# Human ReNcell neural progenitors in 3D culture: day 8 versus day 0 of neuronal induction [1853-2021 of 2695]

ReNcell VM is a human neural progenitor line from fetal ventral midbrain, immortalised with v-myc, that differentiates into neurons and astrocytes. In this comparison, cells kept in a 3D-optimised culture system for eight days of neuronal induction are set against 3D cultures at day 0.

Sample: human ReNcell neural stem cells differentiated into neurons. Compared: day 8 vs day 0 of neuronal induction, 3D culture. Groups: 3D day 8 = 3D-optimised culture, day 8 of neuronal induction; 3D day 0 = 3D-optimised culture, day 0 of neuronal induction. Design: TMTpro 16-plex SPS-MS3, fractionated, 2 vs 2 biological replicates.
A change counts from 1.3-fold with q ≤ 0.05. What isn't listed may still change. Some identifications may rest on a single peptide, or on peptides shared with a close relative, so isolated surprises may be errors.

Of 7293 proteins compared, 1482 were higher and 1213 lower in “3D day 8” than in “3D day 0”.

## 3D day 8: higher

| symbol | protein | factor | q |
| --- | --- | --- | --- |
| PLXNA3 | Plexin-A3 | 1.6x | 0.04 |
| WDR91 | WD repeat-containing protein 91 | 1.6x | 0.02 |
| SMUG1 | Single-strand selective monofunctional uracil DNA glycosylase | 1.6x | 0.02 |
| MTOR | Serine/threonine-protein kinase mTOR | 1.6x | 0.01 |
| ATP5PB | ATP synthase peripheral stalk subunit b, mitochondrial | 1.6x | 0.01 |
| RAB9A | Ras-related protein Rab-9A | 1.6x | 0.02 |
| RFT1 | Man(5)GlcNAc(2)-PP-dolichol translocation protein RFT1 | 1.6x | 0.03 |
| AASS | Alpha-aminoadipic semialdehyde synthase, mitochondrial | 1.6x | 0.01 |
| TSPYL4 | Testis-specific Y-encoded-like protein 4 | 1.6x | 0.02 |
| COMMD2 | COMM domain-containing protein 2 | 1.6x | 0.01 |
| BCS1L | Mitochondrial chaperone BCS1 | 1.6x | 0.01 |
| MTHFR | Methylenetetrahydrofolate reductase (NADPH) | 1.6x | 0.03 |
| PHLDA1 | Pleckstrin homology-like domain family A member 1 | 1.6x | 0.04 |
| PNMA8B | Paraneoplastic antigen-like protein 8B | 1.6x | 0.03 |
| MCUB | Calcium uniporter regulatory subunit MCUb, mitochondrial | 1.6x | 0.04 |
| OSBPL1A | Oxysterol-binding protein-related protein 1 | 1.6x | 0.01 |
| ZFYVE26 | Zinc finger FYVE domain-containing protein 26 | 1.6x | 0.02 |
| KSR1 | Kinase suppressor of Ras 1 | 1.6x | 0.03 |
| TBC1D17 | TBC1 domain family member 17 | 1.6x | 0.02 |
| GPAA1 | GPI-anchor transamidase component GPAA1 | 1.6x | 0.01 |
| RAB39B | Ras-related protein Rab-39B | 1.6x | 0.01 |
| CDK14 | Cyclin-dependent kinase 14 | 1.6x | 0.04 |
| BPHL | Serine hydrolase BPHL | 1.6x | 0.03 |
| NUDT6 | Nucleoside diphosphate-linked moiety X motif 6 | 1.6x | 0.01 |
| LRPAP1 | Alpha-2-macroglobulin receptor-associated protein | 1.6x | 0.03 |
| SUCLA2 | Succinate--CoA ligase [ADP-forming] subunit beta, mitochondrial | 1.6x | 0.01 |
| INPP5A | Inositol polyphosphate-5-phosphatase A | 1.6x | 0.02 |
| MTMR10 | Myotubularin-related protein 10 | 1.6x | 0.02 |
| WDR7 | WD repeat-containing protein 7 | 1.6x | 0.02 |
| CLYBL | Citramalyl-CoA lyase, mitochondrial | 1.6x | 0.02 |
| GSDME | Gasdermin-E | 1.6x | 0.01 |
| RELB | Transcription factor RelB | 1.6x | 0.03 |
| TTC7B | Tetratricopeptide repeat protein 7B | 1.6x | 0.02 |
| TMEM201 | Transmembrane protein 201 | 1.6x | 0.02 |
| GRHPR | Glyoxylate reductase/hydroxypyruvate reductase | 1.6x | 0.01 |
| CFAP410 | Cilia- and flagella-associated protein 410 | 1.6x | 0.03 |
| SNX13 | Sorting nexin-13 | 1.6x | 0.02 |
| SEPTIN8 | Septin-8 | 1.6x | 0.04 |
| RALGAPA1 | Ral GTPase-activating protein subunit alpha-1 | 1.6x | 0.03 |
| PDPR | Pyruvate dehydrogenase phosphatase regulatory subunit, mitochondrial | 1.6x | 0.01 |
| CRYAB | Alpha-crystallin B chain | 1.6x | 0.02 |
| DNAL4 | Dynein axonemal light chain 4 | 1.6x | 0.01 |
| SIRT3 | NAD-dependent protein deacetylase sirtuin-3, mitochondrial | 1.6x | 0.02 |
| TOR1B | Torsin-1B | 1.6x | 0.02 |
| ARSB | Arylsulfatase B | 1.6x | 0.02 |
| GNL1 | Guanine nucleotide-binding protein-like 1 | 1.6x | 0.02 |
| PEX11B | Peroxisomal membrane protein 11B | 1.6x | 0.02 |
| CDC42 | Cell division control protein 42 homolog | 1.6x | 0.02 |
| IBA57 | Iron-sulfur cluster assembly factor IBA57, mitochondrial | 1.6x | 0.02 |
| AOX1 | Aldehyde oxidase | 1.6x | 0.04 |
| CAND2 | Cullin-associated NEDD8-dissociated protein 2 | 1.6x | 0.01 |
| EZR | Ezrin | 1.5x | 0.02 |
| SUCLG2 | Succinate--CoA ligase [GDP-forming] subunit beta, mitochondrial | 1.5x | 0.01 |
| DHRS1 | Dehydrogenase/reductase SDR family member 1 | 1.5x | 0.03 |
| ANTXR2 | Anthrax toxin receptor 2 | 1.5x | 0.04 |
| PANK4 | 4'-phosphopantetheine phosphatase | 1.5x | 0.01 |
| ARL6IP5 | PRA1 family protein 3 | 1.5x | 0.02 |
| PRUNE1 | Exopolyphosphatase PRUNE1 | 1.5x | 0.02 |
| SARM1 | NAD(+) hydrolase SARM1 | 1.5x | 0.01 |
| KIF1A | Kinesin-like protein KIF1A | 1.5x | 0.03 |
| UPRT | Uracil phosphoribosyltransferase homolog | 1.5x | 0.02 |
| RBSN | Rabenosyn-5 | 1.5x | 0.02 |
| STAT1 | Signal transducer and activator of transcription 1-alpha/beta | 1.5x | 0.02 |
| GANAB | Neutral alpha-glucosidase AB | 1.5x | 0.02 |
| DUSP19 | Dual specificity protein phosphatase 19 | 1.5x | 0.02 |
| ANXA6 | Annexin A6 | 1.5x | 0.02 |
| GLB1L | Beta-galactosidase-1-like protein | 1.5x | 0.04 |
| SH3BP5L | SH3 domain-binding protein 5-like | 1.5x | 0.03 |
| MAGED4 | Melanoma-associated antigen D4 | 1.5x | 0.02 |
| TBC1D24 | TBC1 domain family member 24 | 1.5x | 0.02 |
| CHST14 | Carbohydrate sulfotransferase 14 | 1.5x | 0.02 |
| FAIM | Fas apoptotic inhibitory molecule 1 | 1.5x | 0.01 |
| GCA | Grancalcin | 1.5x | 0.03 |
| ACAA2 | 3-ketoacyl-CoA thiolase, mitochondrial | 1.5x | 0.01 |
| D2HGDH | D-2-hydroxyglutarate dehydrogenase, mitochondrial | 1.5x | 0.05 |
| SIAH1 | E3 ubiquitin-protein ligase SIAH1 | 1.5x | 0.04 |
| CD47 | Leukocyte surface antigen CD47 | 1.5x | 0.02 |
| EXOC8 | Exocyst complex component 8 | 1.5x | 0.02 |
| ALG12 | Dol-P-Man:Man(7)GlcNAc(2)-PP-Dol alpha-1,6-mannosyltransferase | 1.5x | 0.01 |
| TMEM17 | Transmembrane protein 17 | 1.5x | 0.04 |
| EXOC5 | Exocyst complex component 5 | 1.5x | 0.01 |
| AP2A2 | AP-2 complex subunit alpha-2 | 1.5x | 0.01 |
| PFKM | ATP-dependent 6-phosphofructokinase, muscle type | 1.5x | 0.01 |
| NCEH1 | Neutral cholesterol ester hydrolase 1 | 1.5x | 0.02 |
| TXNRD2 | Thioredoxin reductase 2, mitochondrial | 1.5x | 0.02 |

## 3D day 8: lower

| symbol | name | factor | q |
| --- | --- | --- | --- |
| POLD2 | DNA polymerase delta subunit 2 | 1.4x | 0.02 |
| ELL | RNA polymerase II elongation factor ELL | 1.4x | 0.03 |
| OTUD4 | OTU domain-containing protein 4 | 1.4x | 0.03 |
| GOLGA5 | Golgin subfamily A member 5 | 1.4x | 0.02 |
| PSME3IP1 | PSME3-interacting protein | 1.4x | 0.04 |
| ILF2 | Interleukin enhancer-binding factor 2 | 1.4x | 0.04 |
| NHP2 | H/ACA ribonucleoprotein complex subunit 2 | 1.4x | 0.04 |
| DDX24 | ATP-dependent RNA helicase DDX24 | 1.4x | 0.02 |
| SLAIN2 | SLAIN motif-containing protein 2 | 1.4x | 0.01 |
| PSMB6 | Proteasome subunit beta type-6 | 1.4x | 0.02 |
| REXO4 | RNA exonuclease 4 | 1.4x | 0.04 |
| MTCL1 | Microtubule cross-linking factor 1 | 1.4x | 0.04 |
| PFN1 | Profilin-1 | 1.4x | 0.02 |
| EIF3G | Eukaryotic translation initiation factor 3 subunit G | 1.4x | 0.04 |
| GOLPH3 | Golgi phosphoprotein 3 | 1.4x | 0.04 |
| FKBP3 | Peptidyl-prolyl cis-trans isomerase FKBP3 | 1.4x | 0.02 |
| PPIA | Peptidyl-prolyl cis-trans isomerase A | 1.4x | 0.03 |
| VAMP5 | Vesicle-associated membrane protein 5 | 1.4x | 0.05 |
| EIF1AY | Eukaryotic translation initiation factor 1A, Y-chromosomal | 1.4x | 0.02 |
| FTSJ3 | pre-rRNA 2'-O-ribose RNA methyltransferase FTSJ3 | 1.4x | 0.02 |
| TPT1 | Translationally-controlled tumor protein | 1.4x | 0.02 |
| ANKHD1 | Ankyrin repeat and KH domain-containing protein 1 | 1.4x | 0.02 |
| PPP4R1 | Serine/threonine-protein phosphatase 4 regulatory subunit 1 | 1.4x | 0.05 |
| GPI | Glucose-6-phosphate isomerase | 1.4x | 0.02 |
| WARS1 | Tryptophan--tRNA ligase, cytoplasmic | 1.4x | 0.05 |
| SPOUT1 | 28S rRNA (uridine-N(3))-methyltransferase | 1.4x | 0.02 |
| TPD52L2 | Tumor protein D54 | 1.4x | 0.04 |
| MTA2 | Metastasis-associated protein MTA2 | 1.4x | 0.02 |
| PABPN1 | Polyadenylate-binding protein 2 | 1.4x | 0.03 |
| TCEAL4 | Transcription elongation factor A protein-like 4 | 1.4x | 0.02 |
| BICD2 | Protein bicaudal D homolog 2 | 1.4x | 0.02 |
| WRN | Bifunctional 3'-5' exonuclease/ATP-dependent helicase WRN | 1.4x | 0.02 |
| EML4 | Echinoderm microtubule-associated protein-like 4 | 1.4x | 0.02 |
| ZBED4 | Zinc finger BED domain-containing protein 4 | 1.4x | 0.02 |
| ZRANB2 | Zinc finger Ran-binding domain-containing protein 2 | 1.4x | 0.02 |
| NOL3 | Nucleolar protein 3 | 1.4x | 0.05 |
| NOL8 | Nucleolar protein 8 | 1.4x | 0.02 |
| CLUH | Clustered mitochondria protein homolog | 1.4x | 0.02 |
| ARPP19 | cAMP-regulated phosphoprotein 19 | 1.4x | 0.03 |
| EIF4A1 | Eukaryotic initiation factor 4A-I | 1.4x | 0.03 |
| MTERF3 | Transcription termination factor 3, mitochondrial | 1.4x | 0.02 |
| MINPP1 | Multiple inositol polyphosphate phosphatase 1 | 1.4x | 0.03 |
| XIAP | E3 ubiquitin-protein ligase XIAP | 1.4x | 0.04 |
| PREPL | Prolyl endopeptidase-like | 1.4x | 0.02 |
| MYL6 | Myosin light polypeptide 6 | 1.4x | 0.02 |
| ADSS2 | Adenylosuccinate synthetase isozyme 2 | 1.4x | 0.01 |
| SRGAP2 | SLIT-ROBO Rho GTPase-activating protein 2 | 1.4x | 0.02 |
| ZNF24 | Zinc finger protein 24 | 1.4x | 0.03 |
| MRPS25 | Small ribosomal subunit protein mS25 | 1.4x | 0.04 |
| PIH1D1 | PIH1 domain-containing protein 1 | 1.4x | 0.02 |
| DAP3 | Small ribosomal subunit protein mS29 | 1.4x | 0.02 |
| CPSF7 | Cleavage and polyadenylation specificity factor subunit 7 | 1.4x | 0.03 |
| TMOD1 | Tropomodulin-1 | 1.4x | 0.02 |
| POLD1 | DNA polymerase delta catalytic subunit | 1.4x | 0.02 |
| COL6A1 | Collagen alpha-1(VI) chain | 1.4x | 0.02 |
| MAK16 | Protein MAK16 homolog | 1.4x | 0.02 |
| DTX3L | E3 ubiquitin-protein ligase DTX3L | 1.4x | 0.02 |
| RPS25 | Small ribosomal subunit protein eS25 | 1.4x | 0.02 |
| HDAC3 | Histone deacetylase 3 | 1.4x | 0.02 |
| RRP1 | Ribosomal RNA processing protein 1 homolog A | 1.4x | 0.03 |
| MSH6 | DNA mismatch repair protein Msh6 | 1.4x | 0.02 |
| YME1L1 | ATP-dependent zinc metalloprotease YME1L1 | 1.4x | 0.02 |
| POLR3A | DNA-directed RNA polymerase III subunit RPC1 | 1.4x | 0.02 |
| IGF2BP3 | Insulin-like growth factor 2 mRNA-binding protein 3 | 1.4x | 0.02 |
| COA6 | Cytochrome c oxidase assembly factor 6 homolog | 1.4x | 0.02 |
| MAD2L2 | Mitotic spindle assembly checkpoint protein MAD2B | 1.4x | 0.04 |
| PUF60 | Poly(U)-binding-splicing factor PUF60 | 1.4x | 0.03 |
| M6PR | Cation-dependent mannose-6-phosphate receptor | 1.4x | 0.03 |
| UBE2N | Ubiquitin-conjugating enzyme E2 N | 1.4x | 0.02 |
| TAF4 | Transcription initiation factor TFIID subunit 4 | 1.4x | 0.02 |
| DPH2 | 2-(3-amino-3-carboxypropyl)histidine synthase subunit 2 | 1.4x | 0.02 |
| PARP4 | Protein mono-ADP-ribosyltransferase PARP4 | 1.4x | 0.01 |
| DAXX | Death domain-associated protein 6 | 1.4x | 0.02 |
| MRPS23 | Small ribosomal subunit protein mS23 | 1.4x | 0.02 |
| LSM8 | U6 snRNA-associated Sm-like protein LSm8 | 1.4x | 0.02 |
| TLK2 | Serine/threonine-protein kinase tousled-like 2 | 1.4x | 0.05 |
| GTF2B | Transcription initiation factor IIB | 1.4x | 0.04 |
| NUS1 | Dehydrodolichyl diphosphate synthase complex subunit NUS1 | 1.4x | 0.02 |
| ZNF644 | Zinc finger protein 644 | 1.4x | 0.02 |
| RBM10 | RNA-binding protein 10 | 1.4x | 0.02 |
| NGEF | Ephexin-1 | 1.4x | 0.05 |
| COLGALT2 | Procollagen galactosyltransferase 2 | 1.4x | 0.03 |
| FHL2 | Four and a half LIM domains protein 2 | 1.4x | 0.04 |
| CNOT3 | CCR4-NOT transcription complex subunit 3 | 1.4x | 0.03 |